**Ephb2 – Ephrin type-B receptor 2 in Mus musculus**

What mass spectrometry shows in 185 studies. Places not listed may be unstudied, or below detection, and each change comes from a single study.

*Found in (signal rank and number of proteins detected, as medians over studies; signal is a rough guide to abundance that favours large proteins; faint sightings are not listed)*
- cortical GFP-negative cells [#63 of 4700 (1 study)]
- colon epithelium (Mus musculus with Citrobacter rodentium) [#1100 of 6300 (1 study)]
- embryo head [#1400 of 7400 (1 study)]
- tendon [#770 of 2300 (1 study)]
- fibroblasts [#1500 of 7900 (1 study)]
- thalamus [#1600 of 8800 (1 study)]
- hippocampal graft (Homo sapiens with Mus musculus) [#1600 of 7600 (1 study)]
- colon epithelial cells [#1600 of 6800 (3 studies, 1300 to 2400)]
- posterior presomitic mesoderm [#1800 of 7400 (1 study)]
- dentate gyrus [#1600 of 4700 (1 study)]
- somites [#2100 of 7500 (1 study)]
- neocortex [#1700 of 5100 (1 study)]
- cerebellum [#1900 of 6000 (7 studies, 1300 to 3100)]
- cerebrospinal fluid [#1200 of 2100 (2 studies, 1100 to 1300)]
- cortico-hippocampal neurons [#1600 of 3800 (1 study)]
- small intestine epithelium [#1800 of 4900 (1 study)]
- intestinal epithelial cells [#2300 of 7300 (1 study)]
- anterior presomitic mesoderm [#2400 of 7500 (1 study)]
- urine [#1200 of 2000 (1 study)]
- retina [#2000 of 4800 (7 studies, 1600 to 3000)]
- brain [#2300 of 6000 (29 studies, middle half 1700 to 3300)]
- cortical neurons (Mus musculus with West Nile virus) [#2100 of 4800 (1 study)]
- pancreatic epithelial cells [#2200 of 5400 (1 study)]
- intestinal organoids [#2300 of 5300 (2 studies, 2100 to 2400)]
- ovary [#2800 of 7900 (1 study)]
- sciatic nerve [#2500 of 6400 (5 studies, 1500 to 4000)]
- embryonic cerebral cortex [#2500 of 6200 (2 studies, 2400 to 2500)]
- lung fibroblasts [#2700 of 7100 (1 study)]
- cortex [#2600 of 6700 (1 study)]
- hippocampus [#2400 of 5200 (23 studies, middle half 1900 to 2600)]
- cortical neurons [#2400 of 5500 (6 studies, 810 to 2800)]
- prefrontal cortex [#2600 of 6200 (3 studies, 2400 to 3000)]
- hippocampal neurons [#2900 of 8000 (1 study)]
- cultured hippocampal neurons [#2200 of 4400 (1 study)]
- neural retina [#2600 of 6200 (2 studies, 2300 to 3000)]
- mixed forebrain culture [#2000 of 3300 (1 study)]
- cortical astrocytes [#2800 of 6500 (1 study)]
- corpus callosum [#2400 of 5100 (2 studies)]
- cerebral cortex [#2800 of 6600 (9 studies, middle half 2400 to 2900)]
- muscle [#2100 of 3500 (1 study)]
- striatum [#3200 of 7800 (3 studies, 2800 to 3400)]
- brainstem [#2700 of 5000 (2 studies, 1700 to 3700)]
- distal colon [#3000 of 6000 (1 study)]
- neural stem cells [#2500 of 4000 (3 studies, 2300 to 2600)]
- pericytes [#2800 of 5000 (1 study)]
- embryonic stem cells [#3200 of 6300 (2 studies, 2500 to 3900)]
- head [#3100 of 5800 (1 study)]
- primary neurons [#3900 of 9200 (1 study)]
- visceral adipose tissue [#3800 of 8700 (1 study)]
- colon [#3900 of 8800 (3 studies, 3400 to 3900)]
- pluripotent stem cells [#3500 of 7000 (1 study)]
- subcutaneous adipose tissue [#3900 of 8700 (1 study)]
- hypothalamus [#3500 of 6700 (4 studies, 3400 to 4800)]
- proximal colon [#3300 of 5900 (1 study)]
- small intestine [#3500 of 6900 (1 study)]
- embryonic fibroblasts [#3500 of 6700 (13 studies, middle half 3300 to 3600)]
- calvarial osteoblasts [#3100 of 4800 (1 study)]
- jejunum [#3900 of 7600 (2 studies, 2000 to 5800)]
- brain endothelial cells [#3800 of 7200 (1 study)]
- thoracic aorta [#4000 of 7900 (1 study)]
- neuroblastoma tumor [#4100 of 8200 (2 studies, 3900 to 4300)]
- ileum [#3700 of 6100 (1 study)]
- large intestine [#4100 of 7300 (1 study)]
- podocytes [#4300 of 7400 (1 study)]
- embryo [#3800 of 5700 (1 study)]
- liver [#4400 of 7200 (2 studies, 2500 to 6400)]
- intestine [#4600 of 7800 (2 studies, 4100 to 5200)]
- dorsal root ganglion [#4700 of 7900 (3 studies, 1600 to 6500)]
- gonadal white adipocytes [#4700 of 7600 (1 study)]
- C2C12 cells [#4800 of 7200 (1 study)]
- kidney [#5100 of 8200 (3 studies, 4300 to 6200)]
- MIN6 cells [#5700 of 8300 (1 study)]

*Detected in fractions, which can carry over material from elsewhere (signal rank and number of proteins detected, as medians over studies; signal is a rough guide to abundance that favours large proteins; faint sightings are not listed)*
- embryonic fibroblasts, cell surface [#65 of 570 (1 study)]
- bone marrow neutrophils, neutrophil extracellular traps (Mus musculus with SFTS virus) [#270 of 4200 (1 study)]
- K7M2 cells, extracellular vesicles [#150 of 700 (1 study)]
- embryonic stem cells, cell surface [#200 of 1000 (1 study)]
- cultured cancer cell lines, extracellular vesicles [#240 of 1400 (1 study)]
- brain, membranes [#600 of 4300 (2 studies, 550 to 650)]
- C2C12 cells, nucleus [#760 of 5800 (1 study)]
- neocortex, polysomes [#530 of 2000 (1 study)]
- SCLC cells, extracellular vesicles [#640 of 2300 (1 study)]
- cerebral cortex, synaptoneurosomes [#1700 of 8600 (1 study)]
- retina, membranes [#1200 of 4200 (1 study)]
- hippocampus, synaptosomes [#2300 of 8100 (1 study)]

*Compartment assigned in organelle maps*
- plasma membrane [cortical neurons, E14TG2a cells]

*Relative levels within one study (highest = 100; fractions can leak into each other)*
- brain 100, kidney 27, liver 26
- sciatic nerve 100, dorsal root ganglion 37, dorsal spinal cord 26
- cerebellum 100, tectum 65, hippocampus 61, frontal cortex 54, down to olfactory bulb 23
- fractions of 4T1 cells: small extracellular vesicles 100, motile vesicles 78, large extracellular vesicles 29, blebbisomes 28, down to 2800 g pellet 25

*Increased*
- CYLD-deficient vs wild-type, day 3 of reprogramming — mouse embryonic fibroblasts and early iPSC colonies during reprogramming with Yamanaka factors — 2.4× (n=3)
- CYLD-deficient vs wild-type, day 4 of reprogramming — mouse embryonic fibroblasts and early iPSC colonies during reprogramming with Yamanaka factors — 1.5× (n=3)
- ERK inhibitor (24 h) vs DMSO — primary myoblasts isolated from mouse gastrocnemius muscle and expanded in culture — 20× (n=3)
- iRhom1 knockout vs wild type — secretome of primary mouse neurons in culture — 2× (n=6)
- 4 weeks vs 1 week of age — spleen of C57BL/6J mice — 1.6× (n=10)
- hypoxia vs normoxia, wild type — murine T cells — quantified only in WT hypoxia (n=4)

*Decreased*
- anti-IgM + anti-CD40 (40 h) vs naive — B cells purified from lymph nodes of adult C57BL/6 mice — 1.6× (n=3)
- Compound 27 Elovl1 inhibitor (7 days) vs vehicle — membrane fraction of bone marrow cells from INR leukemic mice co-cultured with bone marrow endothelial cells — 1.6× (n=3)
- 4 weeks vs 1 week of age — brain of C57BL/6J mice — 1.6× (n=9)
- C. rodentium-attached vs non-attached cells, wild-type infection at 6 dpi — EpCAM+ colonic epithelial cells sorted from distal colon of C57BL/6 mice — 1.4× (n=3)
- day 3 vs day 0 of reprogramming, wild-type — mouse embryonic fibroblasts and early iPSC colonies during reprogramming with Yamanaka factors — 2.3× (n=3)
- medium from Atg7 knockout adipocytes vs medium from wild type adipocytes, both on high-fat diet — medium conditioned for 24 h by gonadal white adipose tissue adipocytes from high-fat-diet-fed mice — 3.7× (n=4)
- differentiated enterocyte-like state (Wnt inhibition with IWP-2) vs crypt-like state (Wnt stimulation with CHIR99021) — mini-gut organoids grown from mouse Lgr5+ intestinal stem cells in Matrigel — 5.5× (n=3)
- differentiated (Wnt inhibition, IWP-2) vs crypt-like (Wnt stimulation, CHIR99021) — mini-gut organoids grown in Matrigel from mouse Lgr5+ intestinal stem cells — 4.8× (n=3)
- 450 mOsm/l medium vs 350 mOsm/l control, both at 37 °C — quiescent primary lung fibroblasts from mice, grown to confluence in culture — 1.3× (n=2)
- siRNA knockdown vs negative control siRNA — cultured NG2-positive pericytes from mouse skin — 1.5× (n=3)
- proximal tubule megalin deletion vs Cre-negative control, before cardiac arrest and CPR — 24 h urine collections from adult LRP2(fl/fl);apoE-Cre mice — 3.3× (n=2)

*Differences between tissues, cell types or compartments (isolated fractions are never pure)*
- MoVes vs large EVs — extracellular vesicles from mouse 4T1 breast cancer cells — 2.3× higher (n=3)
- cerebellum vs hippocampus, males — Mus musculus synaptic membranes — 1.7× higher (n=4)
- cerebellum vs frontal cortex — Mus musculus — 1.8× higher (n=8)
- GFP-positive interneurons vs GFP-negative cells, both sham — Mus musculus — 2.8× higher (n=6)
- kidney vs brain — Mus musculus — 3.7× lower (n=2)
- liver vs brain — Mus musculus — 4× lower (n=2)
- nucleus vs cytosol — mouse neural stem cells — 1.5× higher (n=4)
- exosomes vs parental cell lysate — Mus musculus T-cell blasts — 14× higher (n=3)
- TIS vs parental cell lysate — Mus musculus T-cell blasts — 5× higher (n=3)

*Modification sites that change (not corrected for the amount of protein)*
- T578 phosphorylation (P54763): high KCl (56 mM, 5 min) vs low KCl (5.6 mM, 5 min) — cultured hippocampal neurons from mouse embryos (DIV21) — 1.8× higher (n=4)